**Protein BUD31 homolog (Bud31), Rattus norvegicus**

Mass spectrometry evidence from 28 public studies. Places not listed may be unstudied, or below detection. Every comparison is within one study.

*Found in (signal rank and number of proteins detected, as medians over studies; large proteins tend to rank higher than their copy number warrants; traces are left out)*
* heart primordium | #1600 of 7200 (1 study)
* thymus | #1200 of 3800 (1 study)
* primitive heart tube | #1800 of 7100 (1 study)
* INS-1 832/13 cells | #1200 of 3200 (1 study)
* INS-1 cells | #1700 of 5000 (1 study)
* INS-1E cells | #2700 of 10000 (1 study)
* spleen | #1400 of 2600 (1 study)
* oligodendrocyte precursor cells | #1700 of 3400 (1 study)
* PC12 cells | #1800 of 3600 (1 study)
* ovary | #1400 of 2400 (1 study)
* astrocytes | #1800 of 3700 (1 study)
* R28 cells | #2000 of 4200 (1 study)
* frontal cortex | #3000 of 6700 (1 study)
* testis | #2000 of 3100 (3 studies, 1800 to 3200)
* bone marrow mesenchymal stromal cells | #3200 of 7300 (1 study)
* cultured neuronal cells | #3100 of 6300 (1 study)
* hippocampus | #3200 of 5600 (3 studies, 2800 to 3500)
* atrial cardiomyocytes | #2900 of 4400 (1 study)
* neurointermediate lobe of pituitary | #4000 of 7300 (2 studies, 2700 to 5200)
* lung | #3400 of 5100 (3 studies, 1800 to 4300)
* cardiomyocytes | #3700 of 5500 (1 study)
* heart | #4700 of 6700 (1 study)

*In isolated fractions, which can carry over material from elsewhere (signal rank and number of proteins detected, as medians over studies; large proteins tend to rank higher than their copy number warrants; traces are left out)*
* forebrain, nucleus | #240 of 850 (1 study)
* liver, microsomes | #1600 of 5400 (1 study)
* INS-1E cells, nucleus | #2700 of 9300 (1 study)

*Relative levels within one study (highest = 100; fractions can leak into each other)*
* fractions of INS-1E cells: nucleus 100, whole 99, cytoplasm 89, membranes 32

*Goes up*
* ATG5 knockout vs wild type [rat PC12 cells (total cell lysate)]: 1.8x (n=3)

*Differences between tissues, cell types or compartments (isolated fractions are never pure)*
* membrane fraction vs total lysate [Rattus norvegicus INS-1E cells]: 3.7x lower (n=3)